Homo sapiens NODAL Nodal homolog

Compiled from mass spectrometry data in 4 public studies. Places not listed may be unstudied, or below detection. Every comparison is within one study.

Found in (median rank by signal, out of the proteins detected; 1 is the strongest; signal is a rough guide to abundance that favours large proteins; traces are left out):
* trophectoderm-like cells [#4800 of 8600 (1 study)]
* iPSC-derived cardiomyocytes [#5600 of 11000 (1 study)]

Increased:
* day 4 of differentiation vs day 0 iPSCs, in human Ff-I01 iPSCs differentiated into hepatocyte-like cells in 2D culture: 17x (n=2)
* day 7 of differentiation vs day 0 iPSCs, in human Ff-I01 iPSCs differentiated into hepatocyte-like cells in 2D culture: 8.8x (n=3)
* day 9 of differentiation vs day 0 iPSCs, in human Ff-I01 iPSCs differentiated into hepatocyte-like cells in 2D culture: 9.1x (n=3)
* day 11 of differentiation vs day 0 iPSCs, in human Ff-I01 iPSCs differentiated into hepatocyte-like cells in 2D culture: 13x (n=3); this study has 3 more such comparisons

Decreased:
* induced hepatocytes vs iPSCs, both control, in induced hepatocytes differentiated from human iPSCs in culture vs human induced pluripotent stem cells: 1.6x (n=5)
* 2% DMSO vs N2B27 medium without DMSO, in human naive pluripotent stem cells differentiated in 2D culture toward trophectoderm: 3.9x